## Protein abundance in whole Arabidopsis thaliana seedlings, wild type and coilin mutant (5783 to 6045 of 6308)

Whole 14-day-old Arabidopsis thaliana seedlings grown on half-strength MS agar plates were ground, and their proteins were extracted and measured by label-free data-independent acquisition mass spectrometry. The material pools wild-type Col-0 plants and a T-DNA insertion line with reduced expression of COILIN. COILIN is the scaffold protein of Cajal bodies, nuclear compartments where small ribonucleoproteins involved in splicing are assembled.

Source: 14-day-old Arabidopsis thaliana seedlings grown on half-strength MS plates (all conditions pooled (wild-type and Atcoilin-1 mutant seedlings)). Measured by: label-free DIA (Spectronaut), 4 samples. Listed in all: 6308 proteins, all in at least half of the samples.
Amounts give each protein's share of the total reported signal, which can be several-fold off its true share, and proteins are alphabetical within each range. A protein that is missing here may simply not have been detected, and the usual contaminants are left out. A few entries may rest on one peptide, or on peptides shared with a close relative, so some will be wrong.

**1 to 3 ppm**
  ABCB2 ABC transporter B family member 2 [Q8LPK2]
  ADF1 Actin-depolymerizing factor 1 [Q39250]
  ADT4/ADT5 Arogenate dehydratase 4, chloroplastic [O22241]
  AHL11 AT-hook motif nuclear-localized protein 11 [Q8L7L5]
  AHL19 AT-hook motif nuclear-localized protein 19 [Q9SR17]
  AIPP3 ASI1-immunoprecipitated protein 3 [Q8RXT5]
  ALA3 Phospholipid-transporting ATPase 3 [Q9XIE6]
  AMP1 Probable glutamate carboxypeptidase AMP1 [Q9M1S8]
  AOX1B/AOX1A/AOX1C Ubiquinol oxidase 1b, mitochondrial [O23913]
  APUM4 Pumilio homolog 4 [Q9SS47]
  ARC3 Protein ACCUMULATION AND REPLICATION OF CHLOROPLASTS 3, chloroplastic [Q6F6B5]
  ARF7 Auxin response factor 7 [P93022]
  ARP9 Actin-related protein 9 [Q9LSW2]
  ASHR2 Histone-lysine N-methyltransferase ASHR2 [Q9ZUM9]
  At1g01630 Putative polyphosphoinositide binding protein [AT1G01630]
  At1g01920 SET domain-containing protein [AT1G01920]
  At1g04780 (thale cress) hypothetical protein [AT1G04780]
  AT1G05240.1
  At1g10140 At1g10140 [AT1G10140]
  At1g14390 Probable LRR receptor-like serine/threonine-protein kinase At1g14390 [Q9M9S4]
  At1g14820 AT1G14820 protein [AT1G14820]
  At1g17350 Probable complex I intermediate-associated protein 30 [Q9LQI7]
  At1g18850 Uncharacterized protein [AT1G18850]
  At1g23280 Protein MAK16 homolog [AT1G23280]
  At1g27900 Probable pre-mRNA-splicing factor ATP-dependent RNA helicase DEAH4 [Q93Y16]
  At1g30300 (thale cress) hypothetical protein [AT1G30300]
  At1g31550 GDSL esterase/lipase At1g31550 [Q9C857]
  At1g33170 Probable methyltransferase PMT18 [Q9C884]
  At1g44770 At1g44770 [AT1G44770]
  AT1G45688.1
  At1g56080 (thale cress) hypothetical protein [AT1G56080]
  At1g58025 DNA-binding bromodomain-containing protein [AT1G58025]
  At1g63010 SPX domain-containing membrane protein At1g63010 [Q2V4F9]
  At1g65020 At1g65020 [AT1G65020]
  AT1G67890.1
  At1g72480 Uncharacterized protein At1g72480 [AT1G72480]
  At1g75030 TLP-3 [AT1G75030]
  At1g80170 Probable polygalacturonase At1g80170 [Q94AJ5]
  At2g14610 Pathogenesis-related protein 1 [P33154]
  At2g16630 Uncharacterized protein At2g16630 [AT2G16630]
  At2g18900 Uncharacterized protein At2g18900 [AT2G18900]
  At2g19270 AT2G19270 protein [AT2G19270]
  At2g20920 (thale cress) hypothetical protein [AT2G20920]
  At2g25620 Probable protein phosphatase 2C 22 [Q9SLA1]
  At2g28680 Cupin type-1 domain-containing protein [AT2G28680]
  AT2G29540.1
  At2g35900 Mal d 1-associated protein [AT2G35900]
  At2g36480 Uncharacterized protein At2g36480 [AT2G36480]
  At2g38000 Chaperone protein dnaJ-like protein [AT2G38000]
  At2g40070 AT2G40070 protein [AT2G40070]
  AT2G42450.1
  At2g43610 Endochitinase At2g43610 [O22842]
  At2g43630 Nucleusenvelope protein [AT2G43630]
  At2g46420 At2g46420/F11C10.11 [AT2G46420]
  At3g05760 AT3g05760/F10A16_5 [AT3G05760]
  At3g07690 Glycerol-3-phosphate dehydrogenase [NAD(+)] At3g07690, cytosolic [Q9S785]
  At3g08890 DUF538 family protein [AT3G08890]
  At3g09100 mRNA guanylyltransferase [AT3G09100]
  At3g13940 DNA binding / DNA-directed RNA polymerase [AT3G13940]
  At3g15900 (thale cress) hypothetical protein [AT3G15900]
  At3g18640 Zinc finger CCCH domain-containing protein 38 [Q9LIH5]
  At3g19650 At3g19650 [AT3G19650]
  At3g20650 mRNA cap guanine-N(7) methyltransferase 1 [Q9LHQ7]
  At3g23310 non-specific serine/threonine protein kinase [AT3G23310]
  At3g25290 Cytochrome b561 and DOMON domain-containing protein At3g25290 [Q9LSE7]
  At3g45630 Uncharacterized protein [AT3G45630]
  At3g49601 Pre-mRNA-splicing factor [AT3G49601]
  At3g51050 FG-GAP repeat-containing protein [AT3G51050]
  At3g51120 Zinc finger CCCH domain-containing protein 44 [Q9SD34]
  At3g51250 Senescence/dehydration-associated protein At3g51250 [Q9SD22]
  At3g53100 GDSL esterase/lipase At3g53100 [Q0WPI9]
  At3g54040 PAR1 protein [AT3G54040]
  At3g58760 Integrin-linked protein kinase family [AT3G58760]
  At3g60590 Cytochrome P450 family protein [AT3G60590]
  At3g61520 Pentatricopeptide repeat-containing protein At3g61520, mitochondrial [Q9M316]
  At3g62140 FAM192A/Fyv6 N-terminal domain-containing protein [AT3G62140]
  At3g62370 AT3G62370 protein [AT3G62370]
  At3g62820 Pectinesterase inhibitor domain-containing protein [AT3G62820]
  At4g00090 AT4g00090/F6N15_8 [AT4G00090]
  At4g00780 MATH domain-containing protein [AT4G00780]
  At4g01650 Polyketide cyclase / dehydrase and lipid transport protein [AT4G01650]
  At4g03120 U1 small nuclear ribonucleoprotein C [Q56XE4]
  At4g12070 Uncharacterized protein At4g12070/F16J13_140 [AT4G12070]
  At4g12300 Cytochrome P450 [AT4G12300]
  At4g12310 CYP706A5 [AT4G12310]
  At4g12900 Gamma interferon responsive lysosomal thiol (GILT) reductase family protein [AT4G12900]
  At4g14200 Uncharacterized protein At4g14200 [AT4G14200]
  At4g15640 Adenylyl cyclase [AT4G15640]
  AT4G17010.1
  At4g17085 Membrane lipoprotein [AT4G17085]
  At4g18460 D-aminoacyl-tRNA deacylase [AT4G18460]
  At4g22290 (thale cress) hypothetical protein [AT4G22290]
  At4g23470 PLAC8 family protein [AT4G23470]
  At4g23885 Uncharacterized protein [AT4G23885]
  At4g24160 1-acylglycerol-3-phosphate O-acyltransferase [O22975]
  At4g24290 MACPF domain-containing protein At4g24290 [Q9STW5]
  At4g25300 SRG1-like protein [AT4G25300]
  At4g26310 Elongation factor P (EF-P) family protein [AT4G26310]
  At4g26450 Uncharacterized protein At4g26450 [P0CB21]
  At4g27270 Probable NAD(P)H dehydrogenase (quinone) FQR1-like 1 [Q6NQE2]
  At4g29530 Thiamine phosphate phosphatase-like protein [Q9SU92]
  AT4G30996.1
  At4g31570 Nucleoporin [AT4G31570]
  At4g35560 Uncharacterized protein At4g35560 [AT4G35560]
  At4g38150 Pentatricopeptide repeat-containing protein At4g38150 [Q9SZL5]
  At4g38410 At4g38410 [AT4G38410]
  At4g38760 Uncharacterized protein AT4g38760 [AT4G38760]
  At5g02130 Tetratricopeptide repeat (TPR)-like superfamily protein [AT5G02130]
  At5g05670 Signal recognition particle receptor subunit beta [AT5G05670]
  AT5G07980.1
  At5g13970 U5 small nuclear ribonucleoprotein TSSC4 [AT5G13970]
  AT5G17900.1
  At5g20220 Zinc knuckle (CCHC-type) family protein [AT5G20220]
  At5g20660 Zn-dependent exopeptidases superfamily protein [AT5G20660]
  At5g23490 Uncharacterized protein [AT5G23490]
  At5g25270 Ubiquitin-like superfamily protein [AT5G25270]
  At5g28350 Quinoprotein amine dehydrogenase, beta chain-like RIC1-like guanyl-nucleotide exchange factor [AT5G28350]
  At5g28830 Calcium-binding EF hand family protein [AT5G28830]
  At5g38200 Uncharacterized protein [AT5G38200]
  At5g44450 Alpha N-terminal protein methyltransferase 1 [Q5PP70]
  AT5G45470.1
  At5g46230 Uncharacterized protein At5g46230 [AT5G46230]
  AT5G48430.1
  At5g49530 SIN-like family protein [AT5G49530]
  At5g53540 AAA+ ATPase domain-containing protein [AT5G53540]
  At5g53860 Uncharacterized protein At5g53860 [AT5G53860]
  At5g55125 Ribosomal protein L31 [AT5G55125]
  At5g55550 (thale cress) hypothetical protein [AT5G55550]
  At5g56730 Zinc protease PQQL-like [Q9FJT9]
  At5g58200 Phosphoesterase [AT5G58200]
  At5g61990 Pentatricopeptide repeat-containing protein At5g61990, mitochondrial [Q9FIT7]
  At5g64730 WD repeat domain-containing protein 83 [AT5G64730]
  At5g66810 CTLH domain-containing protein [AT5G66810]
  ATC401 Pentatricopeptide repeat-containing protein At5g21222 [Q8S9D1]
  AtChr2@2859228@2863482
  ATG4B Cysteine protease ATG4b [Q9M1Y0]
  ATG8A Autophagy-related protein 8a [Q8LEM4]
  AZI1 pEARLI1-like lipid transfer protein 1 [Q9SU35]
  B'ETA Serine/threonine protein phosphatase 2A 59 kDa regulatory subunit B' eta isoform [Q9LU89]
  BLH1 BEL1-like homeodomain protein 1 [Q9SJ56]
  BPM4 BTB/POZ and MATH domain-containing protein 4 [Q9SRV1]
  BRI1 Protein BRASSINOSTEROID INSENSITIVE 1 [O22476]
  BSH Chromatin structure-remodeling complex protein BSH [P93045]
  CALS1/CALS2 Callose synthase 1 [Q9AUE0]
  CAT9 Cationic amino acid transporter 9, chloroplastic [Q9C5D6]
  CDS5 Phosphatidate cytidylyltransferase 5, chloroplastic [Q9M001]
  CG1 Zinc finger CCCH domain-containing protein 16 [Q9FWS3]
  CHAT (Z)-3-hexen-1-ol acetyltransferase [Q9SRQ2]
  CM3 Chorismate mutase 3, chloroplastic [Q9C544]
  COX17-2/COX17-1 Cytochrome c oxidase copper chaperone 2 [Q94FT1]
  CRK17 Cysteine-rich receptor-like protein kinase 17 [Q8L710]
  CUL3A Cullin-3A [Q9ZVH4]
  CUV Pre-mRNA-splicing factor ATP-dependent RNA helicase DEAH7 [F4K2E9]
  CYP23 Peptidyl-prolyl cis-trans isomerase CYP23 [Q8LDR3]
  CYP72A11 Cytochrome P450 72A11 [Q9LUC9]
  CYP95 Peptidyl-prolyl cis-trans isomerase CYP95 [Q8RWY7]
  DEG15 Glyoxysomal processing protease, glyoxysomal [Q8VZD4]
  DMS3 Protein DEFECTIVE IN MERISTEM SILENCING 3 [Q94A79]
  DTX46 Protein DETOXIFICATION 46, chloroplastic [Q8W4G3]
  DYW7 Pentatricopeptide repeat-containing protein At1g19720 [Q9FXH1]
  EAF1B/EAF1A Chromatin modification-related protein EAF1 B [F4J7T2]
  EAP3 Protein ENDOPLASMIC RETICULUM-ARRESTED PEN3 [Q9S7R7]
  ECT4 YTH domain-containing protein ECT4 [A0A1P8AS03]
  EX1 Protein EXECUTER 1, chloroplastic [Q93YW0]
  EXLA2 Expansin-like A2 [Q9SVE5]
  FC1 Ferrochelatase-1, chloroplastic/mitochondrial [P42043]
  FDH 3-ketoacyl-CoA synthase 10 [Q570B4]
  FDM1 Factor of DNA methylation 1 [Q9S9P3]
  FY Flowering time control protein FY [Q6NLV4]
  GASA6 Gibberellin-regulated protein 6 [Q6NMQ7]
  GIF2 GRF1-interacting factor 2 [Q9MAL9]
  GPT1 Glucose-6-phosphate/phosphate translocator 1, chloroplastic [Q9M5A9]
  GTS1 WD repeat-containing protein GTS1 [Q944S2]
  HCF107 Protein high chlorophyll fluorescent 107 [Q8RWG2]
  HDA15 Histone deacetylase 15 [Q8GXJ1]
  HPR3 Glyoxylate/hydroxypyruvate reductase HPR3 [Q9LE33]
  HST1 Protein HASTY 1 [Q0WP44]
  IAN9 Immune-associated nucleotide-binding protein 9 [F4HT21]
  ICR2 Interactor of constitutive active ROPs 2, chloroplastic [Q9ZQC5]
  IQM1 IQ domain-containing protein IQM1 [O82645]
  JAL4 Jacalin-related lectin 4 [Q9LQ31]
  KAPP Protein phosphatase 2C 70 [P46014]
  KOC1 Protein KINASE OF THE OUTER CHLOROPLAST MEMBRANE 1 [Q8RWX4]
  LARP6A La-related protein 6A [Q94A38]
  LCB1 Long chain base biosynthesis protein 1 [Q94IB8]
  LIG4 DNA ligase 4 [Q9LL84]
  LSG1-2 GTPase LSG1-2 [Q9SJF1]
  MAA3 Probable helicase MAGATAMA 3 [B6SFA4]
  MAG2 RINT1-like protein MAG2 [Q9STU3]
  MAP65-2 65-kDa microtubule-associated protein 2 [Q8LEG3]
  MAP65-6 65-kDa microtubule-associated protein 6 [Q9SIS3]
  MAP70.2 Microtubule-associated protein 70-2 [Q8L7S4]
  MAP70.3 Microtubule-associated protein 70-3 [Q9ZUA3]
  MED13 Mediator of RNA polymerase II transcription subunit 13 [F4I096]
  MED8 Mediator of RNA polymerase II transcription subunit 8 [Q4V3C1]
  MES14/MES12 Putative methylesterase 14, chloroplastic [Q9FVW3]
  MFL1 Protein MITOFERRINLIKE 1, chloroplastic [Q9FHX2]
  MIRO2 Mitochondrial Rho GTPase 2 [F4J0W4]
  MOS2 Protein MOS2 [Q9C801]
  MOT2 Molybdate transporter 2 [Q0WP36]
  MSRA5 Peptide methionine sulfoxide reductase A5 [Q9SL43]
  NAT12 Nucleobase-ascorbate transporter 12 [Q3E7D0]
  NFXL1 NF-X1-type zinc finger protein NFXL1 [Q9SY59]
  NHL10 NDR1/HIN1-like protein 10 [Q9SJ52]
  NOC3 Nucleolar complex-associated protein 3 [F4IDJ0]
  NOF1 Protein NUCLEOLAR FACTOR 1 [Q8H1E7]
  NRPA2 DNA-directed RNA polymerase I subunit 2 [F4I366]
  OFUT39 O-fucosyltransferase 39 [Q0WUZ5]
  OSCA1 Hyperosmolality-gated Ca2+ permeable channel 1.1 [Q9XEA1]
  P4H7 Probable prolyl 4-hydroxylase 7 [Q8L970]
  PABN2 Polyadenylate-binding protein 2 [Q9FJN9]
  PAP17 Purple acid phosphatase 17 [Q9SCX8]
  PAPS1 Nuclear poly(A) polymerase 1 [Q9LMT2]
  PAT24 Protein S-acyltransferase 24 [Q52T38]
  PATL6 Patellin-6 [Q9SCU1]
  PDAT1 Phospholipid:diacylglycerol acyltransferase 1 [Q9FNA9]
  PER24 Peroxidase 24 [Q9ZV04]
  PER72 Peroxidase 72 [Q9FJZ9]
  PHOX1 Protein PHOX1 [F4IRM4]
  PILS5 Protein PIN-LIKES 5 [Q9SHL8]
  PNSB4 Photosynthetic NDH subunit of subcomplex B 4, chloroplastic [Q8RXS1]
  PP16-2 16 kDa phloem protein 2 [Q9C8S6]
  PRS2 Ribose-phosphate pyrophosphokinase 2, chloroplastic [Q42583]
  PUB2 U-box domain-containing protein 2 [Q5XEZ8]
  PUMPKIN Uridylate kinase PUMPKIN, chloroplastic [Q9LSA9]
  PVA41 Vesicle-associated protein 4-1 [Q1ECE0]
  PYL5 Abscisic acid receptor PYL5 [Q9FLB1]
  RABE1A Ras-related protein RABE1a [O24466]
  RBOHD Respiratory burst oxidase homolog protein D [Q9FIJ0]
  REM1.4 Remorin 1.4 [Q9FFA5]
  RGLG2 E3 ubiquitin-protein ligase RGLG2 [Q9LY87]
  RPL7A Large ribosomal subunit protein uL30z [Q9SAI5]
  RPN5B 26S proteasome non-ATPase regulatory subunit 12 homolog B [Q8VWK0]
  RPP8 Disease resistance protein RPP8 [Q8W4J9]
  RS31A Serine/arginine-rich splicing factor RS31A [Q9ZPX8]
  RWA4/RWA3/RWA1 Protein REDUCED WALL ACETYLATION 4 [Q9FXG3]
  RZ1B Glycine-rich RNA-binding protein RZ1B [O22703]
  SAC8 Phosphoinositide phosphatase SAC8 [Q96328]
  SCL1 Scarecrow-like protein 1 [Q9SDQ3]
  SECA2 Protein translocase subunit SECA2, chloroplastic [D8WUA4]
  SNL4 Paired amphipathic helix protein Sin3-like 4 [O04539]
  STY17 Serine/threonine-protein kinase STY17 [Q8RWL6]
  SYN4 Sister chromatid cohesion 1 protein 4 [Q8W1Y0]
  TCP21 Transcription factor TCP21 [Q9FTA2]
  TCX5 Protein tesmin/TSO1-like CXC 5 [Q9SZD1]
  TERC Thylakoid membrane protein TERC, chloroplastic [F4JZG9]
  TGD1 Protein TRIGALACTOSYLDIACYLGLYCEROL 1, chloroplastic [Q8L4R0]
  THO1 THO complex subunit 1 [Q93VM9]
  THO7B THO complex subunit 7B [Q9M8T6]
  TOZ Protein TORMOZ EMBRYO DEFECTIVE [Q9LFE2]
  TRZ4 tRNAse Z TRZ4, mitochondrial [F4J1H7]
  UBP26 Ubiquitin carboxyl-terminal hydrolase 26 [Q9SCJ9]
  UBP7 Ubiquitin carboxyl-terminal hydrolase 7 [Q84WC6]
  UGT76C4 UDP-glycosyltransferase 76C4 [Q9FI98]
  VP22-1 Vacuolar protein sorting-associated protein 22 homolog 1 [Q5M759]
  VPS15 Serine/threonine-protein kinase VPS15 [Q9M0E5]
  VPS28-2 Vacuolar protein sorting-associated protein 28 homolog 2 [Q9S9T7]
  WAP WPP domain-associated protein [O64584]
  WAV2 Alpha/beta hydrolase domain-containing protein WAV2 [Q8RXP6]
  WDR26 WD repeat-containing protein 26 homolog [Q9FNN2]
  XEG113 Arabinosyltransferase XEG113 [Q8VXZ5]
  XYN1 Endo-1,4-beta-xylanase 1 [A0A1P8AWH8]
  ZOP1 Zinc finger protein ZOP1 [Q7XA66]